## NIPA-like protein 2 (NIPAL2), Homo sapiens [Q9H841]

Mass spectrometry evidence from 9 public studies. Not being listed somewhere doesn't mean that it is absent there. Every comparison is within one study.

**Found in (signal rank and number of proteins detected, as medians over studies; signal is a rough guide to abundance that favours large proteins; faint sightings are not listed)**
  Huh7 cells (Homo sapiens with Dengue virus) | no. 1300 of 1800 (1 study)
  sperm | no. 3500 of 5000 (1 study)

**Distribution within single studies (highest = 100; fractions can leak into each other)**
  MCF7 cells 100, HCC1954 cells 98, HCC1569 cells 94, HCC1937 cells 86, down to BT-549 cells 17
  TANOUE cells 100, COG-LL-356h cells 95, SUP-B15 cells 79, HPB-ALL cells 77, down to COG-LL-394h cells 5

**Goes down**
  iPSC 201B7 vs parental dermal fibroblasts, in human induced pluripotent stem cells 201B7 vs human dermal fibroblasts HDF1388 in culture: quantified only in Fibroblasts (n=3)
  large cell neuroendocrine carcinoma vs adenocarcinoma, in early-stage non-small cell lung cancer tumours: 1.6-fold (n=10)
  IFN-γ (48 h) vs no IFN-γ, both with negative control siRNA, in human NCI-H1944 lung adenocarcinoma cells: 1.3-fold (n=3)
  10 µM TCBPA vs DMSO (4 days), in in vitro differentiated human SGBS adipocytes: 2.9-fold (n=4)
  10 µM TCBPA vs DMSO (8 days), in in vitro differentiated human SGBS adipocytes: 5.3-fold (n=4)

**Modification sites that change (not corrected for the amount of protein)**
  Y363 phosphorylation (Q9H841): 10% serum (10 min) vs untreated, in human ML-1 cells: 3.1-fold higher (n=4)